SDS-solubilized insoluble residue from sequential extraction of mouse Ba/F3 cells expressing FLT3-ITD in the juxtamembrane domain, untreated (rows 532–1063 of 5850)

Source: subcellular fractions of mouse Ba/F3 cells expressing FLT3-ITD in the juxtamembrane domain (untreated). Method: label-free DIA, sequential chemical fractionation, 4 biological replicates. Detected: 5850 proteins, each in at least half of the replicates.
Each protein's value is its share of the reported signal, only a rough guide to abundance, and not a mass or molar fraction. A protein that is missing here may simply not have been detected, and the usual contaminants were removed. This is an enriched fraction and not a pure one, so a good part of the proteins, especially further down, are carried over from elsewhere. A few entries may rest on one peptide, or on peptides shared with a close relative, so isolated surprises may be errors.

| gene | abundance (%) | usual location |
| --- | --- | --- |
| Dnaja1 | 0.028 | membrane and cytoplasm |
| Anp32a | 0.028 | nucleus and cytoplasm |
| Srp14 | 0.028 | cytoplasm |
| Ppp2r1a | 0.028 | cytoplasm and nucleus |
| Mbd3 | 0.028 | nucleus and chromosome |
| Lcp1 | 0.027 | cytoplasm and cytoskeleton |
| Aaas | 0.027 | nucleus and nuclear pore complex |
| Smarcb1 | 0.027 | nucleus |
| Tecr | 0.027 | endoplasmic reticulum |
| Golgb1 | 0.027 |  |
| Cisd1 | 0.027 | mitochondrion |
| Utp11 | 0.027 | nucleus and nucleolus |
| Rfc5 | 0.027 | nucleus |
| Aldh2 | 0.027 | mitochondrion |
| Lsm2 | 0.027 | nucleus |
| Polr2b | 0.027 | nucleus |
| Tmco1 | 0.027 | endoplasmic reticulum and Golgi |
| Smc2 | 0.027 | nucleus and cytoplasm |
| Arpc4 | 0.027 | cytoplasm and cytoskeleton |
| Rprd1b | 0.027 | nucleus |
| Nvl | 0.027 | nucleus and nucleolus |
| Rrp12 | 0.027 | nucleus and nucleolus |
| Rbm34 | 0.027 | nucleus and nucleolus |
| Dhx37 | 0.027 |  |
| Llph | 0.027 | nucleus and nucleolus |
| Pa2g4 | 0.027 | cytoplasm and nucleus |
| Psip1 | 0.026 | nucleus |
| C3 | 0.026 | secreted and cell surface |
| Nup37 | 0.026 | chromosome and centromere |
| Noc4l | 0.026 | nucleus and nucleolus |
| Tomm40 | 0.026 | mitochondrion |
| Orc1 | 0.026 | nucleus |
| Noc3l | 0.026 | nucleus and nucleolus |
| Rab18 | 0.026 | endoplasmic reticulum and Golgi |
| Slc25a11 | 0.026 | mitochondrion |
| Rbpj | 0.026 | nucleus and cytoplasm |
| Hdac1 | 0.026 | nucleus |
| Timm17b | 0.026 | mitochondrion |
| Plk1 | 0.026 | nucleus and chromosome |
| Srp9 | 0.026 | cytoplasm |
| Etfb | 0.026 | mitochondrion |
| Mphosph10 | 0.026 | nucleus and nucleolus |
| Urb2 | 0.026 |  |
| Ndufb5 | 0.026 | mitochondrion |
| Dhcr24 | 0.026 | endoplasmic reticulum and Golgi |
| Ostc | 0.025 | endoplasmic reticulum and membrane |
| Cpsf4 | 0.025 | nucleus |
| Eny2 | 0.025 | nucleus and nucleoplasm |
| Nup107 | 0.025 | nucleus and nuclear pore complex |
| Cpsf2 | 0.025 | nucleus |
| Ncbp2 | 0.025 | nucleus and cytoplasm |
| Nomo1 | 0.025 | endoplasmic reticulum |
| Psmd14 | 0.025 |  |
| Tmed10 | 0.025 | endoplasmic reticulum and Golgi |
| Naa40 | 0.025 | cytoplasm and nucleus |
| Cpsf1 | 0.025 | nucleus and nucleoplasm |
| Cct4 | 0.025 | cytoplasm and melanosome |
| Mcm6 | 0.025 | nucleus and chromosome |
| Alox5ap | 0.025 | nucleus and endoplasmic reticulum |
| Bag2 | 0.025 |  |
| Ywhag | 0.025 | cytoplasm and cytosol |
| Timm13 | 0.025 | mitochondrion |
| Vapb | 0.025 | endoplasmic reticulum |
| Iap | 0.025 |  |
| Ndc1 | 0.025 | nucleus and nuclear pore complex |
| Nup58 | 0.024 | nucleus and nuclear pore complex |
| Ppp1ca | 0.024 | cytoplasm and nucleus |
| Cdc5l | 0.024 | nucleus and cytoplasm |
| Atp5pb | 0.024 | mitochondrion |
| Kpna3 | 0.024 | cytoplasm and nucleus |
| Emd | 0.024 | nucleus |
| Nup188 | 0.024 | nucleus and nuclear pore complex |
| Rps27l | 0.024 |  |
| Mecom | 0.024 | nucleus and cytoplasm |
| Ppp1cc | 0.024 | cytoplasm and nucleus |
| Ppig | 0.024 | nucleus |
| Tln1 | 0.024 | cell projection and ruffle membrane |
| Exosc8 | 0.024 | cytoplasm and nucleus |
| Vezf1 | 0.024 |  |
| Mtrex | 0.024 | nucleus and nucleoplasm |
| Edc4 | 0.024 | cytoplasm and p-body |
| Tcp1 | 0.024 | cytoplasm and cytosol |
| Seh1l | 0.024 | chromosome and centromere |
| Rab8b | 0.024 | cell membrane and cytoplasmic vesicle |
| Cpsf6 | 0.023 | nucleus and nucleoplasm |
| Rpf1 | 0.023 | nucleus and nucleolus |
| Tmem205 | 0.023 | membrane |
| Tuba4a | 0.023 | cytoplasm and cytoskeleton |
| Pds5a | 0.023 | nucleus |
| Mta1 | 0.023 | nucleus and cytoplasm |
| Serbp1 | 0.023 | cytoplasm and nucleus |
| Gatad2b | 0.023 | nucleus and chromosome |
| Trap1 | 0.023 | mitochondrion |
| Kpna1 | 0.023 | cytoplasm and nucleus |
| Nup85 | 0.023 | nucleus and nuclear pore complex |
| Sptan1 | 0.023 | cytoplasm and cytoskeleton |
| Hnrnph2 | 0.023 | nucleus and nucleoplasm |
| Parp1 | 0.023 | chromosome and nucleus |
| Rif1 | 0.023 | nucleus and chromosome |
| Erlin2 | 0.023 | endoplasmic reticulum |
| Cct3 | 0.023 | cytoplasm |
| Cdk1 | 0.023 | nucleus and cytoplasm |
| Txn | 0.023 | nucleus and cytoplasm |
| Apool | 0.023 | mitochondrion |
| Fads2 | 0.023 | endoplasmic reticulum |
| Wdr5 | 0.023 | nucleus |
| Gnb2 | 0.023 | cytoplasm and perinuclear region |
| Ddx51 | 0.023 | nucleus and nucleolus |
| Preb | 0.023 | endoplasmic reticulum and nucleus |
| Bsg | 0.023 | cell membrane and photoreceptor inner segment |
| Lpcat3 | 0.023 | endoplasmic reticulum |
| Stt3b | 0.023 | endoplasmic reticulum |
| Cept1 | 0.023 | endoplasmic reticulum and nucleus |
| Nol7 | 0.022 | nucleus and nucleolus |
| Uhrf1 | 0.022 | nucleus |
| Dnajc11 | 0.022 | mitochondrion |
| Dlat | 0.022 | mitochondrion |
| Pwp1 | 0.022 | nucleus and nucleolus |
| Trip12 | 0.022 | nucleus and nucleoplasm |
| Tmx2 | 0.022 | endoplasmic reticulum and mitochondrion |
| Ncbp1 | 0.022 | nucleus and cytoplasm |
| Ndufs8 | 0.022 | mitochondrion |
| Sec61a1 | 0.022 | endoplasmic reticulum |
| Hsd17b4 | 0.022 | peroxisome |
| Tomm20 | 0.022 | mitochondrion |
| Spcs1 | 0.022 | endoplasmic reticulum |
| Abt1 | 0.022 | nucleus and nucleolus |
| Gnai2 | 0.022 | cytoplasm and cytoskeleton |
| Emc4 | 0.022 | endoplasmic reticulum |
| Cbfb | 0.022 | nucleus |
| Crnkl1 | 0.022 | nucleus |
| Celf2 | 0.022 | nucleus and cytoplasm |
| Impdh2 | 0.022 | cytoplasm and nucleus |
| Sympk | 0.022 | cytoplasm and cytoskeleton |
| Pelp1 | 0.022 | nucleus and nucleolus |
| Baz1a | 0.022 | nucleus |
| Emc2 | 0.022 | endoplasmic reticulum |
| Atp5f1e | 0.022 | mitochondrion |
| Cox6b1 | 0.022 | mitochondrion |
| Zc3h13 | 0.022 | nucleus and nucleoplasm |
| Nol10 | 0.022 | nucleus and nucleolus |
| Polr2d | 0.022 | nucleus |
| Naca | 0.022 |  |
| Eef2 | 0.022 | cytoplasm and nucleus |
| Clic1 | 0.022 | nucleus and cytoplasm |
| Wdr33 | 0.022 | nucleus |
| Mtch2 | 0.022 | mitochondrion |
| Nudt21 | 0.021 | nucleus and cytoplasm |
| Polr2a | 0.021 | nucleus and cytoplasm |
| Wtap | 0.021 | nucleus and nucleoplasm |
| Myl6 | 0.021 |  |
| Creb1 | 0.021 | nucleus |
| Ddx50 | 0.021 | nucleus and nucleolus |
| Manf | 0.021 | secreted and endoplasmic reticulum |
| Isg20l2 | 0.021 | nucleus and nucleolus |
| Uqcr10 | 0.021 | mitochondrion |
| Lsm4 | 0.021 | nucleus |
| Aldoa | 0.021 | cytoplasm and myofibril |
| Srrt | 0.021 | nucleus and nucleoplasm |
| Cacybp | 0.021 | nucleus and cytoplasm |
| Ghitm | 0.021 | mitochondrion |
| Tubb4b | 0.021 | cytoplasm and cytoskeleton |
| Polr2g | 0.021 | nucleus |
| Actr3 | 0.021 | cytoplasm and cytoskeleton |
| Arl6ip5 | 0.021 | endoplasmic reticulum and cell membrane |
| Hmgn2 | 0.021 | nucleus and cytoplasm |
| Anxa2 | 0.021 | secreted and extracellular space |
| Ndufa8 | 0.021 | mitochondrion |
| Fads1 | 0.021 | endoplasmic reticulum and mitochondrion |
| Hk2 | 0.021 | mitochondrion and cytoplasm |
| Ccdc47 | 0.021 | endoplasmic reticulum and rough endoplasmic reticulum membrane |
| Phgdh | 0.021 |  |
| Hyou1 | 0.021 | endoplasmic reticulum |
| Dad1 | 0.021 | endoplasmic reticulum |
| Pogz | 0.021 | nucleus and chromosome |
| Nop14 | 0.021 | nucleus and nucleolus |
| Sec13 | 0.021 | cytoplasmic vesicle and copii-coated vesicle membrane |
| Tmx1 | 0.021 | endoplasmic reticulum and mitochondrion |
| Ddx42 | 0.02 | cytoplasm and nucleus |
| Rfc3 | 0.02 | nucleus |
| Idh2 | 0.02 | mitochondrion |
| Tmem33 | 0.02 | endoplasmic reticulum and melanosome |
| Bcas2 | 0.02 | nucleus and nucleolus |
| Fubp1 | 0.02 | nucleus |
| Las1l | 0.02 | nucleus and nucleolus |
| Atp13a1 | 0.02 | endoplasmic reticulum |
| Mar-02 | 0.02 |  |
| Set | 0.02 | cytoplasm and cytosol |
| Esf1 | 0.02 | nucleus and nucleolus |
| Mfsd10 | 0.02 | nucleus and cell membrane |
| Fubp3 | 0.02 |  |
| Gnl2 | 0.02 | nucleus and nucleolus |
| Grwd1 | 0.02 | nucleus and nucleolus |
| Hira | 0.02 | nucleus and pml body |
| Mtx1 | 0.02 | mitochondrion |
| Mdn1 | 0.02 |  |
| Rab35 | 0.02 | cell membrane and membrane |
| Mbd2 | 0.02 | nucleus and chromosome |
| Bak1 | 0.02 | mitochondrion |
| Smpd4 | 0.02 | endoplasmic reticulum and Golgi |
| Uspl1 | 0.02 | nucleus and cajal body |
| Ddx54 | 0.02 | nucleus and nucleolus |
| Prpf6 | 0.02 | nucleus and nucleoplasm |
| Rbm22 | 0.02 | nucleus and cytoplasm |
| Ddx10 | 0.02 | cytoplasm and nucleus |
| Wbp11 | 0.019 | nucleus and cytoplasm |
| Paf1 | 0.019 | nucleus |
| Acat1 | 0.019 | mitochondrion |
| Birc5 | 0.019 | cytoplasm and nucleus |
| Polr2h | 0.019 | nucleus and nucleolus |
| Ptges3 | 0.019 | cytoplasm |
| Ddx31 | 0.019 | nucleus and nucleolus |
| Ppp1r10 | 0.019 | nucleus and chromosome |
| Tmx4 | 0.019 | nucleus and endoplasmic reticulum |
| Ssbp1 | 0.019 | mitochondrion |
| Bnip3 | 0.019 | mitochondrion |
| Sdhb | 0.019 | mitochondrion |
| Rbm19 | 0.019 | nucleus and nucleolus |
| Rnf2 | 0.019 | nucleus and cytoplasm |
| Srsf11 | 0.019 |  |
| Rcor1 | 0.019 | nucleus |
| Thoc7 | 0.019 | cytoplasm and nucleus |
| Mtx2 | 0.019 | mitochondrion |
| Sun1 | 0.019 | nucleus and cytoplasmic vesicle |
| Cox7a2 | 0.019 | mitochondrion |
| Nusap1 | 0.019 | cytoplasm and nucleus |
| Ppie | 0.019 | nucleus |
| Ddrgk1 | 0.019 | endoplasmic reticulum |
| Afg3l2 | 0.019 | mitochondrion |
| Aco2 | 0.019 | mitochondrion |
| Pabpc4 | 0.019 |  |
| Frg1 | 0.019 | nucleus and cajal body |
| Tmed9 | 0.019 | endoplasmic reticulum and Golgi |
| Cherp | 0.019 | cytoplasm and perinuclear region |
| Cct5 | 0.019 | cytoplasm and cytoskeleton |
| Lsm8 | 0.019 | nucleus |
| Itpr2 | 0.019 | endoplasmic reticulum and cytoplasmic vesicle |
| Ddb1 | 0.019 | cytoplasm and nucleus |
| Hnrnpul1 | 0.018 | nucleus |
| Drap1 | 0.018 | nucleus |
| Mcu | 0.018 | mitochondrion |
| Ythdc1 | 0.018 | nucleus |
| Rbmx | 0.018 | nucleus |
| Echs1 | 0.018 | mitochondrion |
| Tcof1 | 0.018 | nucleus and nucleolus |
| Rbm5 | 0.018 | nucleus |
| Fen1 | 0.018 | nucleus and nucleolus |
| Itpr1 | 0.018 | endoplasmic reticulum and cytoplasmic vesicle |
| Rps27a | 0.018 | cytoplasm and nucleus |
| Slc3a2 | 0.018 | apical cell membrane and cell membrane |
| Bcl7c | 0.018 |  |
| Trmt112 | 0.018 | nucleus and nucleoplasm |
| Clip2 | 0.018 | cytoplasm and cytoskeleton |
| Atl3 | 0.018 | endoplasmic reticulum |
| Rtn4 | 0.018 | endoplasmic reticulum and cell membrane |
| Lemd2 | 0.018 | nucleus and cytoplasm |
| Tbl2 | 0.018 |  |
| Chaf1b | 0.018 | nucleus and cytoplasm |
| Ddx6 | 0.018 | cytoplasm and p-body |
| Idh3a | 0.018 | mitochondrion |
| Glrx5 | 0.018 | mitochondrion |
| Nrm | 0.018 | nucleus |
| Rfc4 | 0.018 | nucleus |
| Acadvl | 0.018 | mitochondrion |
| Ddx3x | 0.018 | cell membrane and nucleus |
| Lrmp | 0.018 |  |
| Esyt1 | 0.018 | endoplasmic reticulum and cell membrane |
| Pinx1 | 0.018 | nucleus and nucleolus |
| Rsf1 | 0.018 |  |
| Rab5a | 0.018 | cell membrane and early endosome membrane |
| Ogt | 0.018 | cytoplasm and nucleus |
| Nacc1 | 0.018 | nucleus and cytoplasm |
| Tapbp | 0.018 | endoplasmic reticulum |
| Add1 | 0.018 | cytoplasm and cytoskeleton |
| Tuba8 | 0.018 | cytoplasm and cytoskeleton |
| Cnbp | 0.018 | nucleus and cytoplasm |
| Uqcrq | 0.018 | mitochondrion |
| Mis18bp1 | 0.018 | nucleus and chromosome |
| Them6 | 0.018 | secreted |
| Xab2 | 0.017 | nucleus |
| Luc7l3 | 0.017 | nucleus |
| Copz1 | 0.017 | cytoplasm and Golgi |
| Myef2 | 0.017 | nucleus |
| Pabpc1 | 0.017 | cytoplasm and stress granule |
| Emc3 | 0.017 | endoplasmic reticulum |
| Rhog | 0.017 | cell membrane |
| Kdm1a | 0.017 | nucleus and chromosome |
| Sipa1l1 | 0.017 | cytoplasm and cytoskeleton |
| Add3 | 0.017 | cytoplasm and cytoskeleton |
| Nap1l1 | 0.017 | nucleus and cytoplasm |
| Mtatp8 | 0.017 | mitochondrion |
| Wdr18 | 0.017 | nucleus and nucleolus |
| Pop1 | 0.017 |  |
| Rab21 | 0.017 | endoplasmic reticulum and Golgi |
| Smndc1 | 0.017 | nucleus and cajal body |
| Rbm10 | 0.017 |  |
| Cct6a | 0.017 | cytoplasm |
| Yme1l1 | 0.017 | mitochondrion |
| Ccdc86 | 0.017 | nucleus and chromosome |
| Has1 | 0.017 | membrane |
| Pml | 0.017 | nucleus and nucleoplasm |
| Pds5b | 0.017 | nucleus |
| Poldip3 | 0.017 | nucleus and cytoplasm |
| Ints1 | 0.017 | nucleus |
| Ylpm1 | 0.017 | nucleus |
| Cycs | 0.017 | mitochondrion |
| Ndufa2 | 0.017 | mitochondrion |
| Dazap1 | 0.017 | cytoplasm and nucleus |
| Chd2 | 0.017 | nucleus |
| Zc3hav1 | 0.017 | cytoplasm and nucleus |
| Rab10 | 0.017 | cytoplasmic vesicle membrane and Golgi |
| Rrp8 | 0.017 | nucleus and nucleolus |
| Sin3a | 0.017 | nucleus and nucleolus |
| Ddx1 | 0.017 | nucleus and cytoplasm |
| Srsf4 | 0.017 | nucleus |
| Hdlbp | 0.016 | cytoplasm and nucleus |
| Pgrmc2 | 0.016 | membrane and nucleus |
| Mrgbp | 0.016 | nucleus |
| Vrk1 | 0.016 | nucleus and cytoplasm |
| Mgst2 | 0.016 | endoplasmic reticulum and microsome membrane |
| Gsn | 0.016 | cytoplasm and cytoskeleton |
| Ccnk | 0.016 | nucleus |
| Tmod2 | 0.016 | cytoplasm and cytoskeleton |
| Paics | 0.016 |  |
| Ddx52 | 0.016 | nucleus and nucleolus |
| Kif22 | 0.016 | nucleus and cytoplasm |
| Cep290 | 0.016 | cytoplasm and cytoskeleton |
| Thoc6 | 0.016 | nucleus |
| Nle1 | 0.016 | nucleus and nucleolus |
| Mia2 | 0.016 | endoplasmic reticulum |
| Atad2 | 0.016 | nucleus |
| Msh2 | 0.016 | nucleus and chromosome |
| Actr2 | 0.016 | cytoplasm and cytoskeleton |
| Ndufa12 | 0.016 | mitochondrion |
| Dr1 | 0.016 | nucleus |
| Hmgb1 | 0.016 | nucleus and cytoplasm |
| Tmed5 | 0.016 | endoplasmic reticulum and Golgi |
| Usp36 | 0.016 | nucleus and nucleolus |
| Cpsf3 | 0.016 | nucleus |
| Abcb11 | 0.016 | apical cell membrane and recycling endosome membrane |
| Cd44 | 0.016 | cell membrane and cell projection |
| Arhgef1 | 0.016 | cytoplasm and membrane |
| Copa | 0.016 | cytoplasm and Golgi |
| Capzb | 0.016 | cytoplasm and cytoskeleton |
| Smc4 | 0.016 | nucleus and cytoplasm |
| Ptbp3 | 0.016 |  |
| Atp1b3 | 0.016 | apical cell membrane and basolateral cell membrane |
| Far1 | 0.016 | peroxisome |
| Smarcc2 | 0.016 | nucleus |
| Ttn | 0.016 | cytoplasm and nucleus |
| Kif2a | 0.016 | cytoplasm and cytoskeleton |
| Lman2 | 0.016 | Golgi |
| Itga2b | 0.016 | membrane |
| Mta3 | 0.016 | nucleus and cytoplasm |
| Pfkp | 0.016 | cytoplasm |
| Chaf1a | 0.016 | nucleus |
| Rpa3 | 0.016 | nucleus |
| Sec63 | 0.016 | endoplasmic reticulum |
| Ubap2l | 0.016 | nucleus and chromosome |
| Ftl1 | 0.016 | cytoplasm and cytoplasmic vesicle |
| Prpf4 | 0.016 | nucleus |
| Eif3f | 0.016 | cytoplasm |
| Akap1 | 0.015 | mitochondrion and endoplasmic reticulum |
| Ufsp2 | 0.015 | endoplasmic reticulum and cytoplasm |
| Srsf10 | 0.015 | nucleus |
| Etfa | 0.015 | mitochondrion |
| Caprin1 | 0.015 | cytoplasm and cytoplasmic ribonucleoprotein granule |
| Smarcd2 | 0.015 | nucleus |
| Dars | 0.015 |  |
| Hccs | 0.015 | mitochondrion and membrane |
| Phip | 0.015 | nucleus |
| Slc2a3 | 0.015 | cell membrane and perikaryon |
| Exosc10 | 0.015 | cytoplasm and nucleus |
| Srrm1 | 0.015 | nucleus |
| Arpc5 | 0.015 | cytoplasm and cytoskeleton |
| Knop1 | 0.015 | nucleus and nucleolus |
| Aen | 0.015 | nucleus and nucleolus |
| Ctdspl2 | 0.015 |  |
| Prpf38a | 0.015 | nucleus |
| Prpf31 | 0.015 | nucleus and cajal body |
| Senp3 | 0.015 | nucleus and nucleolus |
| Thoc3 | 0.015 | nucleus |
| Ndufv1 | 0.015 | mitochondrion |
| Ndufs7 | 0.015 | mitochondrion |
| Rtcb | 0.015 | nucleus and cytoplasm |
| Rexo4 | 0.015 | nucleus and nucleolus |
| Mthfd1 | 0.015 | cytoplasm |
| Bud31 | 0.015 | nucleus |
| Exosc9 | 0.015 | cytoplasm and nucleus |
| Eif3a | 0.015 | cytoplasm and cytoskeleton |
| Arcn1 | 0.015 | cytoplasm and Golgi |
| Stim1 | 0.015 | cell membrane and endoplasmic reticulum |
| Psmc2 | 0.015 | cytoplasm |
| Aldh3a2 | 0.015 | membrane and microsome membrane |
| Anp32e | 0.015 | cytoplasm and nucleus |
| Srp68 | 0.015 | cytoplasm and nucleus |
| Ndufb7 | 0.015 | mitochondrion |
| Ybx3 | 0.015 | cytoplasm and nucleus |
| Rfc1 | 0.015 | nucleus |
| Psat1 | 0.015 |  |
| Gle1 | 0.015 | nucleus and cytoplasm |
| Agps | 0.015 | peroxisome |
| Cebpb | 0.015 | nucleus and cytoplasm |
| Rpl37a | 0.015 | cytoplasm |
| Sf3a2 | 0.015 | nucleus |
| Adck2 | 0.015 | mitochondrion and membrane |
| Eif3g | 0.015 | cytoplasm and nucleus |
| Kri1 | 0.015 |  |
| Lman1 | 0.015 | endoplasmic reticulum and Golgi |
| Mcm3ap | 0.015 | cytoplasm and nucleus |
| Pno1 | 0.015 | nucleus and nucleolus |
| Ube2j1 | 0.015 | endoplasmic reticulum |
| Coro1a | 0.014 | cytoplasm and cytoskeleton |
| Sltm | 0.014 | nucleus |
| Eif2s1 | 0.014 | cytoplasm and stress granule |
| Nkrf | 0.014 | nucleus and nucleolus |
| P4ha1 | 0.014 | endoplasmic reticulum |
| Orc2 | 0.014 | nucleus |
| Ndufs4 | 0.014 | mitochondrion |
| Got2 | 0.014 | mitochondrion and cell membrane |
| Rac2 | 0.014 | cytoplasm and membrane |
| Racgap1 | 0.014 | nucleus and cytoplasm |
| Ube2n | 0.014 | nucleus and cytoplasm |
| Cpt2 | 0.014 | mitochondrion |
| Prpf3 | 0.014 | nucleus |
| Prpf4b | 0.014 |  |
| Kif20b | 0.014 | nucleus and cytoplasm |
| Clta | 0.014 | cytoplasmic vesicle membrane and membrane |
| Fndc3a | 0.014 | Golgi |
| Tmem209 | 0.014 | membrane and nucleus |
| Lsm7 | 0.014 | nucleus |
| Psmd7 | 0.014 |  |
| Plrg1 | 0.014 | nucleus |
| Emc1 | 0.014 | endoplasmic reticulum |
| Usp39 | 0.014 | nucleus |
| Smc5 | 0.014 | nucleus and chromosome |
| Pom121 | 0.014 | nucleus and nuclear pore complex |
| Zcchc8 | 0.014 | nucleus and nucleoplasm |
| Ptbp2 | 0.014 | nucleus |
| Champ1 | 0.014 | nucleus and chromosome |
| Tmem11 | 0.014 | mitochondrion |
| Ndufb11 | 0.014 | mitochondrion |
| Rab1b | 0.014 | cytoplasm and membrane |
| Cdkn2aip | 0.014 | nucleus and nucleoplasm |
| Rhox5 | 0.014 | nucleus |
| Ncbp3 | 0.014 | nucleus and cytoplasm |
| Ckap5 | 0.014 | cytoplasm and cytoskeleton |
| Mob4 | 0.014 | cytoplasm and perinuclear region |
| Fcf1 | 0.014 | nucleus and nucleolus |
| Cope | 0.014 | cytoplasm and Golgi |
| Dpm1 | 0.014 | endoplasmic reticulum |
| Pgam5 | 0.014 | mitochondrion |
| Orc5 | 0.014 | nucleus and chromosome |
| Exosc2 | 0.014 | cytoplasm and nucleus |
| Scaf4 | 0.014 | nucleus |
| Uqcrb | 0.014 | mitochondrion |
| Scin | 0.014 | cytoplasm and cytoskeleton |
| Hk3 | 0.014 |  |
| Ctcf | 0.014 | nucleus and nucleoplasm |
| Aqr | 0.014 | nucleus and nucleoplasm |
| Exosc6 | 0.014 | cytoplasm and nucleus |
| Strn | 0.014 | cytoplasm and membrane |
| Htra2 | 0.013 | mitochondrion |
| Ndufa5 | 0.013 | mitochondrion |
| Gsto1 | 0.013 | cytoplasm and cytosol |
| Polr1c | 0.013 | nucleus and cytoplasm |
| Glg1 | 0.013 | cell membrane and Golgi |
| Idh3b | 0.013 |  |
| Stip1 | 0.013 | cytoplasm and nucleus |
| Copb1 | 0.013 | cytoplasm and Golgi |
| Dstn | 0.013 |  |
| Pigs | 0.013 | endoplasmic reticulum |
| Fam111a | 0.013 | nucleus and chromosome |
| Psmd1 | 0.013 |  |
| Scfd1 | 0.013 | cytoplasm and endoplasmic reticulum |
| Cenpa | 0.013 | nucleus and chromosome |
| Abcf1 | 0.013 | cytoplasm and nucleus |
| Acly | 0.013 | cytoplasm and cytosol |
| Polr1e | 0.013 | nucleus and nucleolus |
| Sep-02 | 0.013 |  |
| Mad1l1 | 0.013 | nucleus and chromosome |
| Polr2l | 0.013 | nucleus and nucleolus |
| Hk1 | 0.013 | mitochondrion and cytoplasm |
| Znf280c | 0.013 | nucleus |
| Max | 0.013 | nucleus and cell projection |
| Bnip1 | 0.013 | endoplasmic reticulum and mitochondrion |
| Dld | 0.013 | mitochondrion and nucleus |
| Lsm6 | 0.013 | cytoplasm and nucleus |
| Ccdc12 | 0.013 |  |
| Bcl2 | 0.013 | mitochondrion and nucleus |
| Eif3c | 0.013 | cytoplasm |
| Ccdc137 | 0.013 | chromosome |
| Cwc15 | 0.013 | nucleus |
| Chrac1 | 0.013 | nucleus |
| Rps19bp1 | 0.013 | nucleus and nucleolus |
| Emc7 | 0.013 | endoplasmic reticulum |
| Uba1 | 0.013 | cytoplasm and mitochondrion |
| Ogdh | 0.013 | mitochondrion and nucleus |
| Stag2 | 0.013 | nucleus and chromosome |
| Ppih | 0.013 | nucleus and cytoplasm |
| Fgfr1op2 | 0.013 | cytoplasm |
| Ezh2 | 0.013 | nucleus and chromosome |
| Msi2 | 0.013 | cytoplasm |
| Tomm22 | 0.013 | mitochondrion |
| Apex1 | 0.013 | nucleus and nucleolus |
| Atp2a3 | 0.013 | endoplasmic reticulum and sarcoplasmic reticulum membrane |
| Lyz1 | 0.013 | secreted |
| Timm50 | 0.013 | mitochondrion |
| Tkt | 0.013 |  |
| Zfr | 0.013 | nucleus and cytoplasm |
| Mad2l1 | 0.013 | nucleus and chromosome |
| Tubb6 | 0.013 | cytoplasm and cytoskeleton |
| Emilin2 | 0.013 | secreted and extracellular space |
| Sptlc1 | 0.013 | endoplasmic reticulum |
| Srp72 | 0.013 |  |
| Bcap31 | 0.013 | endoplasmic reticulum |
| Ndufv3 | 0.013 | mitochondrion |
| Tfip11 | 0.013 | cytoplasm and nucleus |
| Celf1 | 0.013 | nucleus and cytoplasm |
| Fn1 | 0.013 | secreted and extracellular space |
| Dync1h1 | 0.013 | cytoplasm and cytoskeleton |
| Mgat2 | 0.013 | Golgi |
| Ahsa1 | 0.013 | cytoplasm and cytosol |
| Gng12 | 0.013 | cell membrane |
| St13 | 0.013 | cytoplasm |
| Ifitm1 | 0.013 | cell membrane and lysosome |
| Chchd6 | 0.013 | mitochondrion |
| Ufl1 | 0.013 | endoplasmic reticulum and cytoplasm |
| Gtf2i | 0.013 | cytoplasm and nucleus |
| Hnrnph3 | 0.013 |  |
| Tpm3 | 0.013 | cytoplasm and cytoskeleton |
| Dnajc19 | 0.013 | mitochondrion |